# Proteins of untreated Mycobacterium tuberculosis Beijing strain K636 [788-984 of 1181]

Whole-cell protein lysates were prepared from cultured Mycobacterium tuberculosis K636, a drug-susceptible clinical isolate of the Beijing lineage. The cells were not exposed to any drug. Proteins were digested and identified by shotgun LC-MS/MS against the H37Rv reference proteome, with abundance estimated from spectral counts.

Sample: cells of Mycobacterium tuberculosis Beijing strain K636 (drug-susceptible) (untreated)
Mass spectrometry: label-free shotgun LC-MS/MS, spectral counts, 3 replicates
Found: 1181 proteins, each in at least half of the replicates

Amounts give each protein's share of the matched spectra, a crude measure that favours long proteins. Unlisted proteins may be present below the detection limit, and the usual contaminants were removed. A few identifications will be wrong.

| gene or accession | description | abundance (%) | detected in |
| --- | --- | --- | --- |
| Rv2237 | Uncharacterized protein Rv2237 | 0.028 | 3/3 |
| fabH | Mycobacterial beta-ketoacyl-[acyl-carrier-protein] synthase III | 0.028 | 3/3 |
| lipM | Probable carboxylic ester hydrolase LipM | 0.028 | 3/3 |
| xthA | Probable exodeoxyribonuclease III protein XthA (exonuclease III) (EXO III) (AP endonuclease VI) | 0.027 | 3/3 |
| Rv2212 | Uncharacterized protein Rv2212 | 0.026 | 3/3 |
| pheS | Phenylalanine--tRNA ligase alpha subunit | 0.026 | 3/3 |
| ppa | Inorganic pyrophosphatase | 0.026 | 3/3 |
| zwf1 | Glucose-6-phosphate 1-dehydrogenase 1 | 0.026 | 3/3 |
| Rv3716c | Nucleoid-associated protein Rv3716c | 0.026 | 3/3 |
| fhaA | FHA domain-containing protein FhaA | 0.026 | 3/3 |
| CCP44641 | Conserved protein | 0.026 | 3/3 |
| esxL | ESAT-6-like protein EsxL | 0.026 | 2/3 |
| rpsL | Small ribosomal subunit protein uS12 | 0.026 | 3/3 |
| tpx | Thiol peroxidase | 0.026 | 3/3 |
| fadD4 | Probable fatty-acid-CoA ligase FadD4 (fatty-acid-CoA synthetase) (fatty-acid-CoA synthase) | 0.026 | 3/3 |
| fadD30 | Probable long-chain-fatty-acid--AMP ligase FadD30 | 0.026 | 3/3 |
| rimP | Ribosome maturation factor RimP | 0.026 | 3/3 |
| esxA | 6 kDa early secretory antigenic target | 0.026 | 3/3 |
| lpqN | Lipoprotein LpqN | 0.026 | 3/3 |
| Rv0954 | 34 kDa antigenic protein homolog | 0.026 | 3/3 |
| ideR | Iron-dependent repressor IdeR | 0.026 | 3/3 |
| bkdB | 3-methyl-2-oxobutanoate dehydrogenase subunit beta | 0.026 | 3/3 |
| cfp32 | Putative glyoxylase CFP32 | 0.026 | 3/3 |
| ung | Uracil-DNA glycosylase | 0.026 | 3/3 |
| recA | Protein RecA | 0.026 | 3/3 |
| CCP46524 | Conserved protein | 0.026 | 3/3 |
| Rv2563 | Uncharacterized ABC transporter permease Rv2563 | 0.026 | 3/3 |
| CCP44661 | Conserved hypothetical protein | 0.026 | 3/3 |
| nuoB | NADH-quinone oxidoreductase subunit B | 0.026 | 3/3 |
| coaE | Dephospho-CoA kinase | 0.026 | 3/3 |
| Rv1711 | Uncharacterized RNA pseudouridine synthase Rv1711 | 0.026 | 3/3 |
| mscR | S-nitrosomycothiol reductase MscR | 0.026 | 3/3 |
| fbiA | Phosphoenolpyruvate transferase | 0.026 | 3/3 |
| fadE19 | Possible acyl-CoA dehydrogenase FadE19 (MMGC) | 0.026 | 3/3 |
| bcp | Putative peroxiredoxin Rv2521 | 0.025 | 3/3 |
| glgC | Glucose-1-phosphate adenylyltransferase | 0.025 | 3/3 |
| cdd | Cytidine deaminase | 0.025 | 3/3 |
| lpqB | Lipoprotein LpqB | 0.025 | 3/3 |
| Rv3376 | Phosphatase Rv3376 | 0.025 | 3/3 |
| Rv3198A | Putative glutaredoxin Rv3198A | 0.025 | 3/3 |
| Rv0635 | UPF0336 protein Rv0635 | 0.025 | 3/3 |
| murC | UDP-N-acetylmuramate--L-alanine ligase | 0.025 | 3/3 |
| murA | UDP-N-acetylglucosamine 1-carboxyvinyltransferase | 0.025 | 3/3 |
| uvrD1 | ATP-dependent DNA helicase UvrD1 | 0.025 | 3/3 |
| ndhA | Type II NADH:quinone oxidoreductase NdhA | 0.025 | 3/3 |
| CCP44488 | Possible carboxylase | 0.025 | 3/3 |
| CCP45479 | Conserved hypothetical alanine rich protein | 0.025 | 3/3 |
| Rv1866 | Probable CoA-transferase Rv1866 | 0.025 | 3/3 |
| CCP46692 | Unknown alanine rich protein | 0.025 | 3/3 |
| papA2 | Trehalose-2-sulfate acyltransferase PapA2 | 0.025 | 3/3 |
| CCP44188 | Conserved protein | 0.025 | 3/3 |
| cyp126 | Putative cytochrome P450 126 | 0.025 | 3/3 |
| bglS | Probable beta-glucosidase BglS (gentiobiase) (cellobiase) (beta-D-glucoside glucohydrolase) | 0.025 | 3/3 |
| phoU2 | Phosphate-specific transport system accessory protein PhoU homolog 2 | 0.025 | 3/3 |
| Rv2565 | Uncharacterized NTE family protein Rv2565 | 0.025 | 2/3 |
| CCP45900 | Conserved protein | 0.025 | 3/3 |
| CCP46010 | Probable conserved ATP-binding protein ABC transporter | 0.025 | 3/3 |
| Rv2927c | Uncharacterized protein Rv2927c | 0.024 | 3/3 |
| ppm1 | Bifunctional apolipoprotein N-acyltransferase/polyprenol monophosphomannose synthase | 0.023 | 3/3 |
| dapA | 4-hydroxy-tetrahydrodipicolinate synthase | 0.023 | 3/3 |
| apa | Alanine and proline-rich secreted protein Apa | 0.023 | 3/3 |
| echA7 | Probable enoyl-CoA hydratase EchA7 (enoyl hydrase) (unsaturated acyl-CoA hydratase) (crotonase) | 0.023 | 3/3 |
| coaX | Type III pantothenate kinase | 0.023 | 3/3 |
| scpB | Possible segregation and condensation protein ScpB | 0.023 | 3/3 |
| mshB | 1D-myo-inositol 2-acetamido-2-deoxy-alpha-D-glucopyranoside deacetylase | 0.023 | 3/3 |
| CCP45314 | Possible conserved membrane protein | 0.023 | 3/3 |
| fadA5 | Steroid 3-ketoacyl-CoA thiolase | 0.023 | 3/3 |
| Rv0472c | Uncharacterized HTH-type transcriptional regulator Rv0472c | 0.023 | 3/3 |
| kshA | 3-ketosteroid-9-alpha-monooxygenase, oxygenase component | 0.023 | 3/3 |
| CCP46350 | Unknown protein | 0.023 | 3/3 |
| prfA | Peptide chain release factor 1 | 0.023 | 3/3 |
| CCP44633 | Conserved protein | 0.023 | 3/3 |
| PPE68 | PPE family immunomodulator PPE68 | 0.023 | 3/3 |
| Rv1480 | Uncharacterized protein Rv1480 | 0.023 | 3/3 |
| Rv0504c | UPF0336 protein Rv0504c | 0.023 | 3/3 |
| mscL | Large-conductance mechanosensitive channel | 0.023 | 3/3 |
| Rv3479 | Uncharacterized membrane protein Rv3479 | 0.023 | 2/3 |
| CCP42951 | Probable aldehyde dehydrogenase | 0.023 | 3/3 |
| CCP44498 | Conserved protein | 0.023 | 3/3 |
| CCP44445 | Hypothetical protein | 0.023 | 3/3 |
| panB | 3-methyl-2-oxobutanoate hydroxymethyltransferase | 0.023 | 3/3 |
| mazG | Nucleoside triphosphate pyrophosphohydrolase | 0.023 | 3/3 |
| rplT | Large ribosomal subunit protein bL20 | 0.023 | 3/3 |
| fadD12 | Possible long-chain-fatty-acid--CoA ligase FadD12 (fatty-acid-CoA synthetase) (fatty-acid-CoA synthase) | 0.023 | 3/3 |
| CCP46557 | Conserved hypothetical protein | 0.023 | 3/3 |
| purC | Phosphoribosylaminoimidazole-succinocarboxamide synthase | 0.023 | 3/3 |
| epiA | Probable nucleotide-sugar epimerase EpiA | 0.023 | 3/3 |
| CCP45565 | Probable short-chain type dehydrogenase/reductase | 0.023 | 3/3 |
| folE | GTP cyclohydrolase 1 | 0.023 | 3/3 |
| mftD | Pre-mycofactocin synthase | 0.022 | 3/3 |
| dao | D-amino-acid oxidase | 0.022 | 3/3 |
| ethA | FAD-containing monooxygenase EthA | 0.022 | 3/3 |
| blaC | Beta-lactamase | 0.022 | 3/3 |
| recN | DNA repair protein RecN | 0.022 | 3/3 |
| lsr2 | Nucleoid-associated protein Lsr2 | 0.022 | 3/3 |
| fadD3 | 3-[(3aS,4S,7aS)-7a-methyl-1,5-dioxo-octahydro-1H-inden-4-yl]propanoyl:CoA ligase | 0.022 | 3/3 |
| CCP45550 | Conserved protein | 0.022 | 3/3 |
| pks7 | Probable polyketide synthase Pks7 | 0.022 | 3/3 |
| ptpB | Triple specificity protein phosphatase PtpB | 0.022 | 3/3 |
| CCP44277 | Conserved protein | 0.022 | 3/3 |
| mprA | Response regulator MprA | 0.022 | 3/3 |
| agpS | Possible alkyldihydroxyacetonephosphate synthase AgpS (alkyl-DHAP synthase) (alkylglycerone-phosphate synthase) | 0.022 | 3/3 |
| Rv2006 | Uncharacterized glycosyl hydrolase Rv2006 | 0.022 | 3/3 |
| Rv1367c | Protein Rv1367c | 0.021 | 2/3 |
| CCP45850 | Probable conserved ATP-binding protein ABC transporter | 0.021 | 2/3 |
| CCP46582 | Conserved protein | 0.021 | 3/3 |
| Rv2959c | Rhamnosyl O-methyltransferase | 0.021 | 3/3 |
| carD | RNA polymerase-binding transcription factor CarD | 0.021 | 3/3 |
| CCP45269 | Conserved protein | 0.02 | 3/3 |
| ansA | L-asparaginase | 0.02 | 3/3 |
| glnA3 | Probable glutamine synthetase GlnA3 (glutamine synthase) (GS-I) | 0.02 | 3/3 |
| Rv2003c | Uncharacterized protein Rv2003c | 0.02 | 3/3 |
| Rv2149c | Purine nucleoside phosphorylase Rv2149c | 0.02 | 3/3 |
| CCP43835 | Conserved protein | 0.02 | 3/3 |
| rpmC | Large ribosomal subunit protein uL29 | 0.02 | 3/3 |
| hpf | Ribosome hibernation promotion factor | 0.02 | 3/3 |
| pyrC | Dihydroorotase | 0.02 | 3/3 |
| nat | Arylamine N-acetyltransferase | 0.02 | 3/3 |
| trxA | Thioredoxin | 0.02 | 3/3 |
| CCP45972 | Possible dioxygenase | 0.02 | 3/3 |
| galU |  | 0.02 | 3/3 |
| CCP45217 | Conserved hypothetical protein | 0.02 | 3/3 |
| ureG | Urease accessory protein UreG | 0.02 | 3/3 |
| Rv1265 | Uncharacterized protein Rv1265 | 0.02 | 3/3 |
| secE2 | Calcium dodecin | 0.02 | 3/3 |
| CCP42874 | Possible quinone oxidoreductase (NADPH:quinone oxidoreductase) (zeta-crystallin) | 0.02 | 3/3 |
| birA | Biotin--[acetyl-CoA-carboxylase] ligase | 0.02 | 3/3 |
| ctpI | Probable cation-transporting ATPase I | 0.02 | 3/3 |
| aroB | 3-dehydroquinate synthase | 0.02 | 3/3 |
| lhr | Probable ATP-dependent helicase Lhr (large helicase-related protein) | 0.02 | 3/3 |
| CCP43559 | Conserved protein | 0.02 | 3/3 |
| hisG | ATP phosphoribosyltransferase | 0.02 | 3/3 |
| Rv0906 | Uncharacterized protein Rv0906 | 0.02 | 3/3 |
| Rv1422 | Putative gluconeogenesis factor | 0.02 | 3/3 |
| CCP46034 | Conserved protein | 0.02 | 3/3 |
| Rv0759c | Uncharacterized HIT-like protein Rv0759c | 0.019 | 3/3 |
| thyA | Thymidylate synthase ThyA | 0.019 | 3/3 |
| Rv1421 | Nucleotide-binding protein Rv1421 | 0.019 | 3/3 |
| Rv1264 | pH-sensitive adenylate cyclase Rv1264 | 0.019 | 3/3 |
| purF | Amidophosphoribosyltransferase | 0.019 | 3/3 |
| fadD22 | p-hydroxybenzoic acid--AMP ligase FadD22 | 0.019 | 3/3 |
| Rv2001 | Uncharacterized protein Rv2001 | 0.019 | 3/3 |
| CCP43197 | Conserved protein | 0.019 | 2/3 |
| CCP44260 | Conserved protein | 0.018 | 2/3 |
| Rv2850c | Uncharacterized protein Rv2850c | 0.018 | 3/3 |
| CCP45473 | Conserved hypothetical protein | 0.018 | 3/3 |
| Rv2216 | Epimerase family protein Rv2216 | 0.018 | 3/3 |
| CCP43061 | Possible dehydrogenase/reductase | 0.017 | 3/3 |
| XPB | DNA 3'-5' helicase XPB | 0.017 | 3/3 |
| bioB | Biotin synthase | 0.017 | 3/3 |
| fabD | Malonyl CoA-acyl carrier protein transacylase | 0.017 | 3/3 |
| cyp136 | Putative cytochrome P450 136 | 0.017 | 3/3 |
| amiB1 | Probable amidohydrolase AmiB1 (aminohydrolase) | 0.017 | 3/3 |
| CCP46370 | Probable short-chain type dehydrogenase/reductase | 0.017 | 3/3 |
| rpiB | Ribose-5-phosphate isomerase B | 0.017 | 3/3 |
| Rv2564 | Uncharacterized ABC transporter ATP-binding protein Rv2564 | 0.017 | 3/3 |
| psd | Phosphatidylserine decarboxylase proenzyme | 0.017 | 3/3 |
| nrdR | Transcriptional repressor NrdR | 0.017 | 3/3 |
| dcd | dCTP deaminase, dUMP-forming | 0.017 | 3/3 |
| CCP43157 | Possible transmembrane protein | 0.017 | 3/3 |
| CCP43756 | Unknown protein | 0.017 | 3/3 |
| secBL | SecB-like chaperone Rv1957 | 0.017 | 3/3 |
| CCP44361 | Hypothetical protein | 0.017 | 3/3 |
| eccD5 | ESX-5 secretion system protein EccD5 | 0.017 | 3/3 |
| nuoE | NADH-quinone oxidoreductase subunit E | 0.017 | 3/3 |
| CCP46052 | Possible triacylglycerol synthase (diacylglycerol acyltransferase) | 0.017 | 3/3 |
| CCP46574 | Conserved protein | 0.017 | 3/3 |
| thyX | Flavin-dependent thymidylate synthase | 0.017 | 3/3 |
| cobN | Cobalamin biosynthesis protein CobN | 0.017 | 3/3 |
| nnr | Bifunctional NAD(P)H-hydrate repair enzyme Nnr | 0.017 | 3/3 |
| pknB | Serine/threonine-protein kinase PknB | 0.017 | 3/3 |
| narG | Nitrate reductase alpha subunit | 0.017 | 3/3 |
| cyp140 | Putative cytochrome P450 140 | 0.017 | 3/3 |
| ispF | 2-C-methyl-D-erythritol 2,4-cyclodiphosphate synthase | 0.017 | 3/3 |
| CCP42884 | Probable transcriptional regulatory protein (possibly TetR-family) | 0.017 | 3/3 |
| purU | Formyltetrahydrofolate deformylase | 0.017 | 3/3 |
| sigF | RNA polymerase sigma factor SigF | 0.017 | 3/3 |
| CCP46545 | Conserved protein | 0.017 | 3/3 |
| carA | Carbamoyl phosphate synthase small chain | 0.017 | 3/3 |
| CCP45494 | Conserved alanine and glycine and valine rich protein | 0.017 | 3/3 |
| dapE | Putative succinyl-diaminopimelate desuccinylase DapE | 0.017 | 3/3 |
| Rv1260 | Uncharacterized protein Rv1260 | 0.017 | 3/3 |
| lpqG | Probable conserved lipoprotein LpqG | 0.017 | 3/3 |
| cmk | Cytidylate kinase | 0.017 | 3/3 |
| Rv3254 | Protein Rv3254 | 0.017 | 3/3 |
| Rv0712 | Formylglycine-generating enzyme | 0.016 | 3/3 |
| eccCb1 | ESX-1 secretion system protein EccCb1 | 0.016 | 2/3 |
| CCP46414 | Possible hydrolase | 0.016 | 2/3 |
| dus | Probable tRNA-dihydrouridine synthase | 0.016 | 2/3 |
| CCP42769 | Conserved protein | 0.016 | 2/3 |
| lipE | Probable lipase LipE | 0.016 | 2/3 |
| serB1 | Phosphoserine phosphatase SerB1 | 0.016 | 2/3 |
| cyp135B1 | Putative cytochrome P450 135B1 | 0.016 | 2/3 |
| pafC | Protein PafC | 0.015 | 2/3 |
| TB18.5 | Conserved protein TB18.5 | 0.015 | 3/3 |
| Rv2632c | Uncharacterized protein Rv2632c | 0.015 | 3/3 |
| rplK | Large ribosomal subunit protein uL11 | 0.015 | 3/3 |